# Proteome of the plaque-bearing aortic arch in ApoE-deficient mice on a high-fat diet after tandem stenosis surgery (rows 1–194 of 388)

ApoE-deficient mice lack apolipoprotein E, which makes them hypercholesterolaemic and prone to atherosclerosis, particularly on a high-fat diet. In the tandem stenosis model, the aortic arch develops plaques that are considered stable, in contrast to the rupture-prone plaques that form in the ligated right carotid artery. Aortic arch segments were dissected from perfused mice, pooled across animals and profiled by label-free mass spectrometry.

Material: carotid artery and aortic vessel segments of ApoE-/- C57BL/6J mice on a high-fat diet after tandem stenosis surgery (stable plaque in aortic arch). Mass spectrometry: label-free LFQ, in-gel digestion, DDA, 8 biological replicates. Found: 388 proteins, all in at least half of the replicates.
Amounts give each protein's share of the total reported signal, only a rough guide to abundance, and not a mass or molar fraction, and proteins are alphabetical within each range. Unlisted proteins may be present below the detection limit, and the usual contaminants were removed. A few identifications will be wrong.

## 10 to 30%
gene	name
Acta2/Actg2	Actin, aortic smooth muscle

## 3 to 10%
gene name	description
Actg1/Actb	Actin, cytoplasmic 2
Alb	Albumin
Col6a3	Collagen, type VI, alpha 3
Flna	Filamin-A
Fn1	Fibronectin
Hba	Hemoglobin subunit alpha
Hbb-bs	Beta-globin
Vim	Vimentin

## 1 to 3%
gene	description
Col6a1	Collagen alpha-1(VI) chain
Gapdh	Glyceraldehyde-3-phosphate dehydrogenase
H2bc4/H2bc18/H2bc9/…	Histone H2B type 1-C/E/G
H4c1	Histone H4
Myh11	Myosin-11

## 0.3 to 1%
gene name	name
Aco2	Aconitate hydratase, mitochondrial
Actn1	Alpha-actinin-1
Aldoa	Fructose-bisphosphate aldolase A
Anxa2	Annexin A2
Atp5f1a	ATP synthase F(1) complex subunit alpha, mitochondrial
Atp5f1b	ATP synthase F(1) complex catalytic subunit beta, mitochondrial
Bgn	Biglycan
Col6a2	Collagen alpha-2(VI) chain
Dcn	Decorin
Eef1a1	Elongation factor 1-alpha 1
Eno1	Alpha-enolase
Fasn	Fatty acid synthase
Fbln5	Fibulin-5
Fgb	Fibrinogen beta chain
Gstm1	Glutathione S-transferase Mu 1
H2ac20/Hist2h2aa1	Histone H2A type 2-C
H3-3a/H3c2/H3c1/…	Histone H3.3
Hspa8	Heat shock cognate 71 kDa protein
Hspg2	Basement membrane-specific heparan sulfate proteoglycan core protein
Ighm	Immunoglobulin heavy constant mu
Lmna	Prelamin-A/C
Lum	Lumican
Mdh2	Malate dehydrogenase, mitochondrial
Mfap4	Microfibril-associated glycoprotein 4
Mfge8	Lactadherin
Myl6	Myosin light polypeptide 6
Pkm	Pyruvate kinase PKM
Postn	Periostin
Prelp	Prolargin
Pzp	Pregnancy zone protein
Slc25a4	ADP/ATP translocase 1
Tagln	Transgelin
Tagln2	Transgelin-2
Tf	Serotransferrin
Tln1	Talin-1
Tuba1a/Tuba3a	Tubulin alpha-1A chain
Tubb5	Tubulin beta-5 chain
Vcl	Vinculin

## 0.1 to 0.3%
gene	protein name
Acaa2	3-ketoacyl-CoA thiolase, mitochondrial
Acadl	Long-chain specific acyl-CoA dehydrogenase, mitochondrial
Acadvl	Very long-chain specific acyl-CoA dehydrogenase, mitochondrial
Acsl1	Long-chain-fatty-acid--CoA ligase 1
Aldh2	Aldehyde dehydrogenase, mitochondrial
Anxa1	Annexin A1
Anxa5	Annexin A5
Anxa6	Annexin A6
Aoc3	Amine oxidase [copper-containing] 3
Apoa4	Apolipoprotein A-IV
Aspn	Asporin
C3	Complement C3
Cltc	Clathrin heavy chain 1
Cnn1	Calponin-1
Col18a1	Collagen alpha-1(XVIII) chain
Cs	Citrate synthase, mitochondrial
Cyb5r3	NADH-cytochrome b5 reductase 3
Dstn	Destrin
Eef2	Elongation factor 2
Ehd2	EH domain-containing protein 2
Fabp4	Fatty acid-binding protein, adipocyte
Fga	Fibrinogen alpha chain
Fgg	Fibrinogen gamma chain
Fhl1	Four and a half LIM domains protein 1
Fmo2	Dimethylaniline monooxygenase [N-oxide-forming] 2
Gpd1	Glycerol-3-phosphate dehydrogenase [NAD(+)], cytoplasmic
Gsn	Gelsolin
Hadha	Trifunctional enzyme subunit alpha, mitochondrial
Hadhb	Trifunctional enzyme subunit beta, mitochondrial
Hpx	Hemopexin
Hsp90ab1	Heat shock protein HSP 90-beta
Hsp90b1	Endoplasmin
Hspa5	Endoplasmic reticulum chaperone BiP
Ighg2b	Immunoglobulin heavy constant gamma 2B
Itga8	Integrin alpha-8
Ldha	L-lactate dehydrogenase A chain
Lgals1	Galectin-1
Lgals3	Galectin-3
Msn	Moesin
Myh9	Myosin-9
Myl9	Myosin regulatory light polypeptide 9
Mylk	Myosin light chain kinase, smooth muscle
Ogn	Mimecan
Pdia3	Protein disulfide-isomerase A3
Pfn1	Profilin-1
Pgm5	Phosphoglucomutase-like protein 5
Ppia	Peptidyl-prolyl cis-trans isomerase A
Prdx1	Peroxiredoxin-1
Serpina1c/Serpina1a	Alpha-1-antitrypsin 1-3
Serpina3k	Serine protease inhibitor A3K
Slc25a5	ADP/ATP translocase 2
Sod3	Extracellular superoxide dismutase [Cu-Zn]
Tgm2	Protein-glutamine gamma-glutamyltransferase 2
Tkt	Transketolase
Tpi1	Triosephosphate isomerase
Uba52/Rps27a/Ubb/…	Ubiquitin-ribosomal protein eL40 fusion protein
Ucp1	Mitochondrial brown fat uncoupling protein 1
Uqcrc2	Cytochrome b-c1 complex subunit 2, mitochondrial
Vdac1	Non-selective voltage-gated ion channel VDAC1
Vdac2	Non-selective voltage-gated ion channel VDAC2
Wdr1	WD repeat-containing protein 1
Ywhaz	14-3-3 protein zeta/delta

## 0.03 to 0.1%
gene	name
Acadm	Medium-chain specific acyl-CoA dehydrogenase, mitochondrial
Acat1	Acetyl-CoA acetyltransferase, mitochondrial
Actn4	Alpha-actinin-4
Aebp1	Adipocyte enhancer-binding protein 1
Akr1b1	Aldo-keto reductase family 1 member B1
Arhgdia	Rho GDP-dissociation inhibitor 1
Arpc4	Actin-related protein 2/3 complex subunit 4
C1qb	Complement C1q subcomponent subunit B
Ca3	Carbonic anhydrase 3
Calr	Calreticulin
Cap1	Adenylyl cyclase-associated protein 1
Capza2	F-actin-capping protein subunit alpha-2
Cav1	Caveolin-1
Cavin1	Caveolae-associated protein 1
Cbr2	Carbonyl reductase [NADPH] 2
Cfh	Complement factor H
Cfl1	Cofilin-1
Ckb	Creatine kinase B-type
Clu	Clusterin
Csrp1	Cysteine and glycine-rich protein 1
Csrp2	Cysteine and glycine-rich protein 2
Ctsd	Cathepsin D
Cyc1	Cytochrome c1, heme protein, mitochondrial
Decr1	2,4-dienoyl-CoA reductase [(3E)-enoyl-CoA-producing], mitochondrial
Dld	Dihydrolipoyl dehydrogenase, mitochondrial
Dpt	Dermatopontin
Dpysl2	Dihydropyrimidinase-related protein 2
Dpysl3	Dihydropyrimidinase-related protein 3
Eif4a1	Eukaryotic initiation factor 4A-I
Etfa	Electron transfer flavoprotein subunit alpha, mitochondrial
Etfb	Electron transfer flavoprotein subunit beta
Etfdh	Electron transfer flavoprotein-ubiquinone oxidoreductase, mitochondrial
Gdi2	Rab GDP dissociation inhibitor beta
Gnb2	Guanine nucleotide-binding protein G(I)/G(S)/G(T) subunit beta-2
Got2	Aspartate aminotransferase, mitochondrial
Gpi	Glucose-6-phosphate isomerase
Gpx3	Glutathione peroxidase 3
Gstp1/Gstp2	Glutathione S-transferase P 1
H1-2/H1-3/H1-6	Histone H1.2
Hadh	Hydroxyacyl-coenzyme A dehydrogenase, mitochondrial
Hspa1a/Hspa1b	Heat shock 70 kDa protein 1A
Hspa9	Stress-70 protein, mitochondrial
Hspb1	Heat shock protein beta-1
Idh3a	Isocitrate dehydrogenase [NAD] subunit alpha, mitochondrial
Ighg1	Ig gamma-1 chain C region secreted form
Ighg2c	Ig gamma-2A chain C region secreted form
Ighv1-31	Ig heavy chain V region AC38 205.12
Igkc	Immunoglobulin kappa constant
Itgb1	Integrin beta-1
Lamb2	Laminin subunit beta-2
Lcp1	Plastin-2
Lmod1	Leiomodin-1
Loxl1	Lysyl oxidase homolog 1
Ltbp4	Latent-transforming growth factor beta-binding protein 4
Mdh1	Malate dehydrogenase, cytoplasmic
Mtco2	Cytochrome c oxidase subunit 2
Mug1	Murinoglobulin-1
Ndufs1	NADH-ubiquinone oxidoreductase 75 kDa subunit, mitochondrial
Nme2/Nme1	Nucleoside diphosphate kinase B
Ogdh	2-oxoglutarate dehydrogenase complex component E1
Pdha1	Pyruvate dehydrogenase E1 component subunit alpha, somatic form, mitochondrial
Pgam1	Phosphoglycerate mutase 1
Pgk1	Phosphoglycerate kinase 1
Pls3	Plastin-3
Prdx2	Peroxiredoxin-2
Ptgis	Prostacyclin synthase
Rpsa	Small ribosomal subunit protein uS2
Rsu1	Ras suppressor protein 1
Sdha	Succinate dehydrogenase [ubiquinone] flavoprotein subunit, mitochondrial
Serpina1d	Alpha-1-antitrypsin 1-4
Serpina1e	Alpha-1-antitrypsin 1-5
Serpinh1	Serpin H1
Slc25a3	Solute carrier family 25 member 3
Thbs1	Thrombospondin-1
Tnc	Tenascin
Tns1	Tensin-1
Tpm1	Tropomyosin alpha-1 chain
Tubb4b/Tubb4a	Tubulin beta-4B chain
Uqcrc1	Cytochrome b-c1 complex subunit 1, mitochondrial
Vat1	Synaptic vesicle membrane protein VAT-1 homolog

The vessel wall dominates the profile, with smooth muscle actin, myosin-11, filamin-A and collagen VI chains near the top. Fibronectin ranks among the most abundant proteins, and IgM heavy chain, fibrinogen beta chain and apolipoprotein A-IV are also detected, all of which fit lesion material. Albumin and haemoglobin chains point to residual blood in the tissue.